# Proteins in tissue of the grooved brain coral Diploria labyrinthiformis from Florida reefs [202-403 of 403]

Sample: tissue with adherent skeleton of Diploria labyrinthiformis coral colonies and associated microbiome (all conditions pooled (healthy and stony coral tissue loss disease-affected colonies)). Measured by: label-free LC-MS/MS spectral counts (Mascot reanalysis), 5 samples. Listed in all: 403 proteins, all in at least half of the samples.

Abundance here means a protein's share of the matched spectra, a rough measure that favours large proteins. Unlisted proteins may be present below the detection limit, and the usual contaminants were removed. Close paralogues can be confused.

60S ribosomal protein L23a (Rpl23a) from Stylophora pistillata: 0.095%; Trifunctional enzyme subunit beta, mitochondrial (HADHB) from Stylophora pistillata: 0.095%; ADP/ATP translocase (P5673_013448) from Acropora cervicornis: 0.095%; 26S proteasome regulatory subunit 7 (PEVE_00019963) from Porites evermanni: 0.091%; Uncharacterized protein (OS493_004787) from Desmophyllum pertusum: 0.09%; Proteasome subunit alpha type (A0A2B4SGP9) from Stylophora pistillata: 0.09%; AP-1 complex subunit gamma (A0A2B4RGQ6) from Stylophora pistillata: 0.089%; Ferritin (PMEA_00022885) from Pocillopora meandrina: 0.089%; 14-3-3 protein beta/alpha (A0A2B4S5S0) from Stylophora pistillata: 0.089%; Transaldolase (PEVE_00019361) from Porites evermanni: 0.088%; Spectrin alpha chain (PLOB_00023024) from Porites lobata: 0.087%; PLAT domain-containing protein (PMEA_00001264) from Pocillopora meandrina: 0.087%; Enoyl reductase (ER) domain-containing protein (PLOB_00000658) from Porites lobata: 0.083%; Vacuolar protein sorting-associated protein 35 (PMEA_00001013) from Pocillopora meandrina: 0.083%; Proteasome subunit alpha type (A0A2B4SQ00) from Stylophora pistillata: 0.083%; small monomeric GTPase (PMEA_00019401) from Pocillopora meandrina: 0.083%; C2 domain-containing protein (OS493_011726) from Desmophyllum pertusum: 0.083%; Enoyl-CoA hydratase, mitochondrial (A0A2B4RHH5) from Stylophora pistillata: 0.083%.
Transforming protein RhoA (A0A2B4SFC6) from Stylophora pistillata: 0.083%; Fumarylacetoacetase (PMEA_00014574) from Pocillopora meandrina: 0.082%; Marginal zone B and B1-cell-specific protein (A0A9W9YVF0) from Desmophyllum pertusum: 0.082%; Uncharacterized protein (PMEA_00008963) from Pocillopora meandrina: 0.082%; 40S ribosomal protein S27 (A0A2B4RYK6) from Stylophora pistillata: 0.082%; Glutathione S-transferase (A0ABN8Q2C5) from Porites lobata: 0.081%; Coatomer subunit gamma (copg2) from Stylophora pistillata: 0.081%; Uncharacterized protein (OS493_028721) from Desmophyllum pertusum: 0.081%; 5-oxoprolinase (OS493_033526) from Desmophyllum pertusum: 0.079%; Integrin beta (PMEA_00011148) from Pocillopora meandrina: 0.076%; Succinate dehydrogenase [ubiquinone] flavoprotein subunit, mitochondrial (PMEA_00020687) from Pocillopora meandrina: 0.075%; aldehyde dehydrogenase (NAD(+)) (A0A2B4RR49) from Stylophora pistillata: 0.075%; Large ribosomal subunit protein uL18 (A0ABN8MH67) from Porites evermanni: 0.075%; Proteasome subunit alpha type (A0A2B4SWD0) from Stylophora pistillata: 0.075%; Protein kinase domain-containing protein (PEVE_00044506) from Porites evermanni: 0.075%; Small ribosomal subunit protein RACK1 (A0ABN8LKB3) from Porites evermanni: 0.074%; Translocon Sec61/SecY plug domain-containing protein (PMEA_00033715) from Pocillopora meandrina: 0.074%; asparagine--tRNA ligase (NARS) from Stylophora pistillata: 0.074%.
Retinol dehydrogenase 13 (RDH13) from Stylophora pistillata: 0.074%; Protein transport protein Sec61 subunit beta (PEVE_00044548) from Porites evermanni: 0.074%; dihydropyrimidinase (DPYS) from Stylophora pistillata: 0.074%; Dynein light chain roadblock (NEMVEDRAFT_v1g237378) from Nematostella vectensis: 0.074%; Surfeit locus protein 4 (A0A9W9YEM8) from Desmophyllum pertusum: 0.074%; Adaptin ear-binding coat-associated protein 2 (A0A2B4SNE7) from Stylophora pistillata: 0.074%; Protein disulfide-isomerase (PMEA_00018578) from Pocillopora meandrina: 0.074%; Flavin-containing monooxygenase (FMOGS-OX3) from Stylophora pistillata: 0.074%; Dolichyl-diphosphooligosaccharide--protein glycosyltransferase 48 kDa subunit (OS493_000593) from Desmophyllum pertusum: 0.073%; Annexin (A0A2B4SSD9) from Stylophora pistillata: 0.073%; Myosin light polypeptide 6 (MYL6_5) from Desmophyllum pertusum: 0.073%; AAA+ ATPase domain-containing protein (PEVE_00035298) from Porites evermanni: 0.073%; Small ribosomal subunit protein uS4 (Rps9) from Stylophora pistillata: 0.073%; 60S ribosomal protein L7a (rpl7a) from Stylophora pistillata: 0.072%; Alpha-1,4 glucan phosphorylase (A0ABN8M1F8) from Porites evermanni: 0.072%; 26S proteasome non-ATPase regulatory subunit 14 (A0AAD9QEY3) from Acropora cervicornis: 0.072%; Transmembrane emp24 domain-containing protein 4 (A0A2B4RUJ8) from Stylophora pistillata: 0.072%; Cytoplasmic FMR1-interacting protein (A0ABN8LSZ4) from Porites evermanni: 0.072%.
VP26B protein (A0ABN8QR49) from Porites lobata: 0.072%; Phenylalanine--tRNA ligase beta subunit (PEVE_00019853) from Porites evermanni: 0.072%; Coactosin-like protein (PMEA_00019011) from Pocillopora meandrina: 0.072%; Aminopeptidase (PMEA_00035040) from Pocillopora meandrina: 0.072%; Succinate dehydrogenase [ubiquinone] iron-sulfur subunit, mitochondrial (A0ABN8MZN1) from Porites lobata: 0.072%; Bifunctional purine biosynthesis protein ATIC (PMEA_00011552) from Pocillopora meandrina: 0.069%; Serine/threonine-protein phosphatase (PMEA_00034868) from Pocillopora meandrina: 0.068%; Small nuclear ribonucleoprotein Sm D2 (A0AAU9XWC7) from Pocillopora meandrina: 0.068%; cAMP-dependent protein kinase (PMEA_00006788) from Pocillopora meandrina: 0.068%; Ankyrin (A0A1J0CND4) from Orbicella faveolata: 0.068%; ATP synthase subunit gamma (PEVE_00042439) from Porites evermanni: 0.067%; Myosin regulatory light polypeptide 9 (A0A9W9ZQQ4) from Desmophyllum pertusum: 0.067%; 60S ribosomal protein L13 (PMEA_00027403) from Pocillopora meandrina: 0.067%; Isocitrate dehydrogenase (IDH1) from Desmophyllum pertusum: 0.066%; phosphoenolpyruvate mutase (OS493_030115) from Desmophyllum pertusum: 0.066%; F-actin-capping protein subunit beta (PLOB_00039598) from Porites lobata: 0.066%; Glutamate dehydrogenase (OS493_026605) from Desmophyllum pertusum: 0.066%; Kinesin heavy chain (A0A2B4RXC7) from Stylophora pistillata: 0.066%.
FERM domain-containing protein (OS493_020195) from Desmophyllum pertusum: 0.065%; EF-hand domain-containing protein (PMEA_00012634) from Pocillopora meandrina: 0.065%; small monomeric GTPase (A0AAD9QLL2) from Acropora cervicornis: 0.065%; isocitrate lyase (OS493_015981) from Desmophyllum pertusum: 0.065%; Alanine--tRNA ligase (PMEA_00028990) from Pocillopora meandrina: 0.065%; Aspartate--tRNA ligase, cytoplasmic (PMEA_00012605) from Pocillopora meandrina: 0.065%; Xylose isomerase (PEVE_00030155) from Porites evermanni: 0.061%; Prohibitin (A0ABN8QUX8) from Porites evermanni: 0.061%; Pyruvate kinase (A0A2B4RWV7) from Stylophora pistillata: 0.06%; D-3-phosphoglycerate dehydrogenase (Phgdh) from Stylophora pistillata: 0.06%; Isoleucine--tRNA ligase, cytoplasmic (IARS) from Stylophora pistillata: 0.06%; T-complex protein 1 subunit beta (P5673_001641) from Acropora cervicornis: 0.06%; Aconitate hydratase (A0ABN8SHL7) from Porites evermanni: 0.059%; Actin-related protein 2/3 complex subunit (Arpc1a) from Stylophora pistillata: 0.059%; ZZ-type domain-containing protein (A0ABN8NKN2) from Porites lobata: 0.059%; Erlin-1 (Erlin1) from Stylophora pistillata: 0.059%; Importin subunit alpha (A0A2B4S0M6) from Stylophora pistillata: 0.059%; S-phase kinase-associated protein 1 (A0A9W9YW24) from Desmophyllum pertusum: 0.059%.
Trifunctional enzyme subunit alpha, mitochondrial (HADHA) from Stylophora pistillata: 0.059%; Isochorismatase domain-containing protein 2, mitochondrial (isoc2) from Stylophora pistillata: 0.059%; Small ribosomal subunit protein RACK1 (P5673_002258) from Acropora cervicornis: 0.059%; Growth factor receptor-bound protein 2 (A0A2B4SRA2) from Stylophora pistillata: 0.058%; Uncharacterized protein (PEVE_00003676) from Porites evermanni: 0.058%; Alpha-centractin (ACTR1A) from Desmophyllum pertusum: 0.058%; Sorcin (P5673_014793) from Acropora cervicornis: 0.058%; Ras-related protein Rab-6A (A0AAD9VG87) from Acropora cervicornis: 0.058%; Centrin-2 (A0AAD9UVA4) from Acropora cervicornis: 0.058%; Rho GTPase (CDC42_2) from Desmophyllum pertusum: 0.053%; histone deacetylase (A0A2B4SH89) from Stylophora pistillata: 0.053%; Protein NDRG1 (NDRG1) from Stylophora pistillata: 0.052%; Elongation factor 2 (EEF2) from Stylophora pistillata: 0.052%; C-1-tetrahydrofolate synthase, cytoplasmic (PMEA_00015799) from Pocillopora meandrina: 0.052%; RNA helicase (A0A2B4SCP6) from Stylophora pistillata: 0.052%; Spectrin alpha chain, non-erythrocytic 1 (Sptan1) from Stylophora pistillata: 0.052%; 116 kDa U5 small nuclear ribonucleoprotein component (Eftud2) from Stylophora pistillata: 0.052%; Succinate--CoA ligase (SUCLG2) from Stylophora pistillata: 0.052%.
Microtubule-associated protein RP/EB family member 1 (PMEA_00025377) from Pocillopora meandrina: 0.052%; Nascent polypeptide-associated complex subunit alpha (A0A2B4RW91) from Stylophora pistillata: 0.052%; Microtubule-actin cross-linking factor 1, isoforms 1/2/3/5 (MACF1) from Stylophora pistillata: 0.052%; Large ribosomal subunit protein eL22 (rpl22) from Stylophora pistillata: 0.051%; Small nuclear ribonucleoprotein Sm D3 (A0A2B4RLC4) from Stylophora pistillata: 0.051%; cathepsin X (PMEA_00009652) from Pocillopora meandrina: 0.051%; Thyroglobulin (PEVE_00039751) from Porites evermanni: 0.051%; Guanine nucleotide-binding protein subunit alpha-12 (GNA12) from Desmophyllum pertusum: 0.051%; Transaldolase (PMEA_00034222) from Pocillopora meandrina: 0.051%; Uncharacterized protein (AWC38_SpisGene19012) from Stylophora pistillata: 0.051%; FAD/NAD(P)-binding domain-containing protein (A0A9X0CCV3) from Desmophyllum pertusum: 0.051%; Sorting nexin (Snx6) from Stylophora pistillata: 0.051%; Sodium/glucose cotransporter 4 (A0AAU9X637) from Pocillopora meandrina: 0.051%; EF-hand domain-containing protein (PMEA_00028689) from Pocillopora meandrina: 0.051%; Septin (PMEA_00029159) from Pocillopora meandrina: 0.051%; Flotillin-1 (Flo-1) from Stylophora pistillata: 0.051%; Xaa-Pro dipeptidase (PMEA_00029035) from Pocillopora meandrina: 0.045%; V-type proton ATPase subunit E (A0AAD9V8J6) from Acropora cervicornis: 0.045%.
Superoxide dismutase (PMEA_00027753) from Pocillopora meandrina: 0.045%; beta-N-acetylhexosaminidase (A0A2B4S6E3) from Stylophora pistillata: 0.045%; histidine--tRNA ligase (A0A2B4S3C1) from Stylophora pistillata: 0.045%; General vesicular transport factor p115 (A0A2B4S2P7) from Stylophora pistillata: 0.044%; Dystrophin (OS493_009735) from Desmophyllum pertusum: 0.044%; Protein scribble-like (A0A2B4SX87) from Stylophora pistillata: 0.044%; Ribosomal protein S6 kinase (A0A2B4SRP3) from Stylophora pistillata: 0.044%; RuvB-like helicase (A0A2B4RDT0) from Stylophora pistillata: 0.044%; Heat shock 70 kDa protein 4L (HSPA4L) from Desmophyllum pertusum: 0.044%; Protein transport protein Sec23A (A0A2B4R4F0) from Stylophora pistillata: 0.044%; PH domain-containing protein (PMEA_00021713) from Pocillopora meandrina: 0.044%; Glutamate--tRNA ligase (PMEA_00033859) from Pocillopora meandrina: 0.044%; Peptidyl-prolyl cis-trans isomerase (LOC118432508) from Branchiostoma floridae: 0.044%; Large ribosomal subunit protein uL14 (A0A2B4RSF8) from Stylophora pistillata: 0.044%; Extended synaptotagmin-3 (esyt3) from Stylophora pistillata: 0.044%; Tight junction protein ZO-1-like (PMEA_00021138) from Pocillopora meandrina: 0.044%; Aldehyde dehydrogenase domain-containing protein (PLOB_00021531) from Porites lobata: 0.044%; T-complex protein 1 subunit gamma (A0ABN8M214) from Porites evermanni: 0.044%.
Acetyl-coenzyme A synthetase (PMEA_00004082) from Pocillopora meandrina: 0.044%; Endoplasmic reticulum resident protein 29 (ERP29) from Desmophyllum pertusum: 0.044%; 78 kDa glucose-regulated protein (HSPA5) from Stylophora pistillata: 0.044%; 10 kDa heat shock protein, mitochondrial (A0A2B4SPS6) from Stylophora pistillata: 0.038%; Aminopeptidase (OS493_036248) from Desmophyllum pertusum: 0.038%; Vacuolar protein sorting-associated protein 29 (A0A2B4SPU5) from Stylophora pistillata: 0.038%; Elongin-B (A0A9X0CF65) from Desmophyllum pertusum: 0.038%; EH domain-containing protein 4 (A0A9W9YK40) from Desmophyllum pertusum: 0.038%; Glycine--tRNA ligase (A0A2B4RUV7) from Stylophora pistillata: 0.038%; Proteasome subunit beta (A0ABN8M9S5) from Porites evermanni: 0.038%; Dehydrogenase reductase SDR member (DHRS1_1) from Desmophyllum pertusum: 0.038%; Glycolipid transfer protein domain-containing protein (OS493_031367) from Desmophyllum pertusum: 0.038%; Amidase domain-containing protein (A0ABN8R9T0) from Porites lobata: 0.038%; V-type proton ATPase subunit a (PEVE_00036252) from Porites evermanni: 0.038%; Opine dehydrogenase domain-containing protein (PMEA_00033726) from Pocillopora meandrina: 0.038%; Multifunctional protein ADE2 (P5673_029815) from Acropora cervicornis: 0.038%; Dolichyl-diphosphooligosaccharide--protein glycosyltransferase subunit 2 (RPN2) from Desmophyllum pertusum: 0.038%; G protein-coupled receptor kinase (A0AAU9WDV1) from Pocillopora meandrina: 0.037%.
V-type proton ATPase subunit G (PEVE_00044685) from Porites evermanni: 0.037%; Ribosomal protein (PMEA_00023668) from Pocillopora meandrina: 0.037%; glutamyl aminopeptidase (PMEA_00034533) from Pocillopora meandrina: 0.037%; 26S proteasome non-ATPase regulatory subunit 2 (A0A2B4RKT3) from Stylophora pistillata: 0.037%; Triosephosphate isomerase (PLOB_00039822) from Porites lobata: 0.037%; GH18 domain-containing protein (PMEA_00010816) from Pocillopora meandrina: 0.037%; NSFL1 cofactor p47 (NSFL1C) from Desmophyllum pertusum: 0.037%; Persulfide dioxygenase ETHE1, mitochondrial (P5673_007374) from Acropora cervicornis: 0.037%; L-glutamate gamma-semialdehyde dehydrogenase (Aldh4a1) from Stylophora pistillata: 0.037%; ornithine carbamoyltransferase (A0AAD9PWB4) from Acropora cervicornis: 0.037%; Methionine aminopeptidase 2 (A0AAU9X577) from Pocillopora meandrina: 0.037%; ShKT domain-containing protein (PMEA_00013099) from Pocillopora meandrina: 0.037%; Sorting nexin-30 (Snx30) from Stylophora pistillata: 0.037%; Importin N-terminal domain-containing protein (PMEA_00014851) from Pocillopora meandrina: 0.037%; Serine/arginine-rich splicing factor 10 (A0A2B4S7H9) from Stylophora pistillata: 0.037%; Elongation factor 1-gamma (EEF1G) from Stylophora pistillata: 0.037%; Glutathionyl-hydroquinone reductase YqjG (P5673_012356) from Acropora cervicornis: 0.037%; small monomeric GTPase (P5673_015000) from Acropora cervicornis: 0.037%.
Leucine-rich repeat flightless-interacting protein 2 (PMEA_00023391) from Pocillopora meandrina: 0.037%; Cathepsin L (PEVE_00044114) from Porites evermanni: 0.037%; Glyceraldehyde-3-phosphate dehydrogenase (C7M84_002269) from Penaeus vannamei: 0.037%; Serine/threonine protein phosphatase 2A regulatory subunit (PMEA_00032250) from Pocillopora meandrina: 0.037%; VWFA domain-containing protein (PMEA_00006767) from Pocillopora meandrina: 0.037%; Protein FAM49B (Fam49b) from Stylophora pistillata: 0.037%; Ras-related protein Rab (A0A7M7N1S2) from Strongylocentrotus purpuratus: 0.037%; C2 domain-containing protein (PMEA_00027792) from Pocillopora meandrina: 0.037%; Multifunctional fusion protein (MED9) from Pocillopora meandrina: 0.037%; CAP N-terminal domain-containing protein (PMEA_00015567) from Pocillopora meandrina: 0.037%; ethanolamine-phosphate cytidylyltransferase (Pcyt2) from Stylophora pistillata: 0.037%; Tubulin polymerization-promoting protein family member 2 (A0ABN8N327) from Porites evermanni: 0.037%; Ras-related protein Rab-25 (A0A2B4SHF5) from Stylophora pistillata: 0.037%; Importin N-terminal domain-containing protein (PLOB_00043847) from Porites lobata: 0.037%; V-type proton ATPase subunit (PMEA_00029120) from Pocillopora meandrina: 0.037%; V-type proton ATPase subunit H (A0A9X0CL20) from Desmophyllum pertusum: 0.037%; Ras-like protein rasC (A0A2B4RZ68) from Stylophora pistillata: 0.037%; EF-hand domain-containing protein (PLOB_00003382) from Porites lobata: 0.037%.
Unconventional myosin-VI (PMEA_00009049) from Pocillopora meandrina: 0.037%; GOLD domain-containing protein (PMEA_00035357) from Pocillopora meandrina: 0.037%; Alpha-mannosidase (PMEA_00035347) from Pocillopora meandrina: 0.037%; mRNA (guanine-N(7))-methyltransferase (RNMT) from Stylophora pistillata: 0.037%.